Title: TG 20:3_32:2

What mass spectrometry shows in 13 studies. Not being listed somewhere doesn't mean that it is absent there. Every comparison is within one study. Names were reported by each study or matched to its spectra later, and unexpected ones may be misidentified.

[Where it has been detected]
blood plasma (Homo sapiens) [4 studies]
liver (Mus musculus) [2 studies]
blood serum (Homo sapiens) [1 study]
umbilical cord blood plasma (Homo sapiens) [1 study]
A549 cells (Homo sapiens) [1 study]
liver tumor (Mus musculus) [1 study]
blood plasma (Mus musculus) [1 study]
white adipose tissue (Myotis lucifugus) [1 study]

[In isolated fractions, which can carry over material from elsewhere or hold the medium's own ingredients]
SH-SY5Y cells, endolysosomes (Homo sapiens) [1 study]

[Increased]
doxycycline vs no doxycycline, luciferase construct — human A549 lung cancer cells with doxycycline-inducible NRF2 shRNA and rescue construct — 1.8-fold (n=4)
TLR2 ligand (48 h) vs no ligand, both preloaded with acetylated LDL — bone marrow-derived macrophages from male C57BL/6J mice — 2.1-fold (n=4)
TLR3 ligand (48 h) vs no ligand, both preloaded with acetylated LDL — bone marrow-derived macrophages from male C57BL/6J mice — 8.9-fold (n=4)
TLR4 ligand (48 h) vs no ligand, both preloaded with acetylated LDL — bone marrow-derived macrophages from male C57BL/6J mice — 15-fold (n=4)
TLR7 ligand (48 h) vs no ligand, both preloaded with acetylated LDL — bone marrow-derived macrophages from male C57BL/6J mice — 13-fold (n=4)
TLR9 ligand (48 h) vs no ligand, both preloaded with acetylated LDL — bone marrow-derived macrophages from male C57BL/6J mice — 2.4-fold (n=4)
high fat diet vs control diet, both PBS injected — liver of adult male C57BL/6N mice — 4.3-fold (n=4)
chronic 10% CCl4 vs olive oil control — liver of adult male mice — 1.7-fold (n=6)

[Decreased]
NRF2 Neh4,5 mutant vs luciferase construct, both with doxycycline — human A549 lung cancer cells with doxycycline-inducible NRF2 shRNA and rescue construct — 1.5-fold (n=4)
long-chain triglyceride ketogenic diet vs control diet — plasma of mice bearing A375 human melanoma xenografts — 1.8-fold (n=11)
LCT-MCT ketogenic diet vs control diet — plasma of mice bearing A375 human melanoma xenografts — 1.8-fold (n=10)
long-chain triglyceride ketogenic diet vs control diet — plasma of mice bearing WM3311 human melanoma xenografts — 2.6-fold (n=10)